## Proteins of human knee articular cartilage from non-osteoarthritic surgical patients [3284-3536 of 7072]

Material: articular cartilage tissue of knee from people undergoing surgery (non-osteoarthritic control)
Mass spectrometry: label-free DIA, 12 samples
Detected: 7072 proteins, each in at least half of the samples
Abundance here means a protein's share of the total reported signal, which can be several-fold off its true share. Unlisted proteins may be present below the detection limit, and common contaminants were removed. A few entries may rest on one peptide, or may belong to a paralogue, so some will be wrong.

| symbol | abundance (ppm) |
| --- | --- |
| EFNB1 | 19 |
| PPP4C | 19 |
| SPPL2B | 19 |
| GLYR1 | 19 |
| PRPF6 | 19 |
| ACOX1 | 19 |
| BCL2L1 | 19 |
| METTL17 | 19 |
| SLC27A1 | 19 |
| RERG | 19 |
| AKAP17A | 19 |
| NINJ1 | 19 |
| USP7 | 19 |
| SAFB | 19 |
| MASP1 | 19 |
| FRMD6 | 19 |
| IDE | 19 |
| SH3KBP1 | 19 |
| IQGAP2 | 19 |
| BTF3 | 19 |
| LGALS12 | 19 |
| TRIM47 | 19 |
| EIF1B | 19 |
| BMP1 | 19 |
| CEMIP | 19 |
| NELFA | 19 |
| NUDT3 | 19 |
| GPRC5B | 19 |
| SORT1 | 19 |
| NFKB1 | 19 |
| ERMP1 | 19 |
| SLC31A1 | 19 |
| SIGLEC1 | 19 |
| TRIOBP | 19 |
| GNG11 | 19 |
| CMKLR1 | 19 |
| VPS11 | 19 |
| NCF1 | 19 |
| VPS18 | 19 |
| TPMT | 19 |
| DHRS11 | 19 |
| NRP2 | 19 |
| EPDR1 | 19 |
| COX20 | 19 |
| ARSB | 19 |
| TMEM150C | 19 |
| ZNF622 | 19 |
| KIRREL1 | 19 |
| TMLHE | 19 |
| ALDH5A1 | 19 |
| ITGA10 | 19 |
| NHERF1 | 19 |
| SEL1L | 19 |
| NOTCH3 | 19 |
| SUPT16H | 19 |
| CUL4B | 19 |
| CERT1 | 18 |
| PXYLP1 | 18 |
| CUL4A | 18 |
| CKMT2 | 18 |
| MAIP1 | 18 |
| CPT2 | 18 |
| RBM39 | 18 |
| WDR5 | 18 |
| NUDCD2 | 18 |
| MOB3C | 18 |
| UBXN1 | 18 |
| IFIT5 | 18 |
| CMTM3 | 18 |
| MAGED2 | 18 |
| EXOC4 | 18 |
| LACTB2 | 18 |
| IL17B | 18 |
| PTGS1 | 18 |
| ALDH1B1 | 18 |
| SH3D19 | 18 |
| ARHGAP45 | 18 |
| LAS1L | 18 |
| UBE3A | 18 |
| NCKAP1L | 18 |
| CACNA2D2 | 18 |
| MLF2 | 18 |
| FRG1 | 18 |
| GOLIM4 | 18 |
| FAHD1 | 18 |
| UPF1 | 18 |
| RBM17 | 18 |
| LSM14B | 18 |
| ARFIP1 | 18 |
| DDX23 | 18 |
| ACP6 | 18 |
| AGO1 | 18 |
| CNOT11 | 18 |
| TNFAIP3 | 18 |
| KGD4 | 18 |
| UBE2G1 | 18 |
| CRELD2 | 18 |
| BZW2 | 18 |
| SIRT2 | 18 |
| CELF1 | 18 |
| TAPBPL | 18 |
| SSH3 | 18 |
| ADISSP | 18 |
| TMEM30A | 18 |
| DLGAP4 | 18 |
| HINT3 | 18 |
| PTGR3 | 18 |
| VAV1 | 18 |
| GAS1 | 18 |
| AQP7 | 18 |
| THOP1 | 18 |
| DNAJB1 | 18 |
| LAMA5 | 18 |
| KHNYN | 18 |
| CHD4 | 18 |
| FXR1 | 18 |
| STOML2 | 18 |
| DNAJC13 | 18 |
| PANK4 | 18 |
| ARRB2 | 18 |
| YIF1B | 18 |
| HSPB2 | 18 |
| SKIC2 | 18 |
| CCR1 | 18 |
| OTULINL | 18 |
| GFM1 | 18 |
| UBQLN1 | 18 |
| NGLY1 | 18 |
| IL18 | 18 |
| ANK2 | 18 |
| ACE | 18 |
| FARP1 | 18 |
| BCAS2 | 18 |
| BCKDK | 18 |
| ECI2 | 18 |
| VSIG4 | 18 |
| GLA | 18 |
| PTCD3 | 18 |
| ERG28 | 18 |
| TAP2 | 18 |
| MAN2B1 | 18 |
| RMDN3 | 18 |
| HVCN1 | 18 |
| SPNS1 | 18 |
| YTHDF3 | 18 |
| NBN | 18 |
| LGALS9 | 18 |
| TAP1 | 18 |
| CUL1 | 18 |
| RETREG3 | 18 |
| ADA2 | 18 |
| MTSS2 | 17 |
| COL8A1 | 17 |
| RABL3 | 17 |
| DTNB | 17 |
| CASP3 | 17 |
| NPC1 | 17 |
| RFC5 | 17 |
| AGPS | 17 |
| NUDT1 | 17 |
| UBE2L6 | 17 |
| CETP | 17 |
| NUP85 | 17 |
| TOR1A | 17 |
| MVD | 17 |
| BUD31 | 17 |
| PARVB | 17 |
| THUMPD3 | 17 |
| TMEM68 | 17 |
| TNS2 | 17 |
| OSTM1 | 17 |
| B3GLCT | 17 |
| BID | 17 |
| JUNB | 17 |
| PLA2R1 | 17 |
| GRK2 | 17 |
| PRNP | 17 |
| RAP1GDS1 | 17 |
| AAMDC | 17 |
| WDFY2 | 17 |
| PTPRE | 17 |
| FIBP | 17 |
| VPS53 | 17 |
| ZFYVE21 | 17 |
| ATP6V0A1 | 17 |
| PPP1R12B | 17 |
| TM9SF4 | 17 |
| ZG16 | 17 |
| GIPC1 | 17 |
| EXOC6B | 17 |
| SLC9A9 | 17 |
| DNAJC9 | 17 |
| GIT2 | 17 |
| SMU1 | 17 |
| DAP3 | 17 |
| SARDH | 17 |
| IBA57 | 17 |
| ABHD12 | 17 |
| BTN3A3 | 17 |
| RAD21 | 17 |
| SMARCB1 | 17 |
| GNB1L | 17 |
| NDUFA5 | 17 |
| LVRN | 17 |
| CNTFR | 17 |
| HERC4 | 17 |
| EPB41L3 | 17 |
| TRMT10C | 17 |
| FLT1 | 17 |
| FLAD1 | 17 |
| RTN2 | 17 |
| MRPS23 | 17 |
| PDRG1 | 17 |
| DDX54 | 17 |
| P3H4 | 17 |
| PTPRG | 17 |
| PRKG1 | 17 |
| MRPL20 | 17 |
| MRPL40 | 17 |
| GNAO1 | 17 |
| CASK | 17 |
| WDR18 | 17 |
| PPFIBP1 | 17 |
| STK39 | 17 |
| MRPS18A | 17 |
| C11orf68 | 17 |
| CALHM5 | 17 |
| TMED3 | 17 |
| COL22A1 | 17 |
| CPOX | 17 |
| ADPRH | 17 |
| NTAN1 | 17 |
| CDC42EP1 | 17 |
| SMARCC2 | 17 |
| MRPS18B | 17 |
| IGKV2D-29 | 17 |
| DOCK1 | 16 |
| TSTD1 | 16 |
| ARHGAP18 | 16 |
| ABCB7 | 16 |
| SH3BP1 | 16 |
| TXLNA | 16 |
| PURB | 16 |
| MARCO | 16 |
| ATP6V0D2 | 16 |
| CBX7 | 16 |
| GPN1 | 16 |
| ANO10 | 16 |
| UBE2Z | 16 |
| TXNRD2 | 16 |
| IGF2R | 16 |
| SIL1 | 16 |
| TUBB1 | 16 |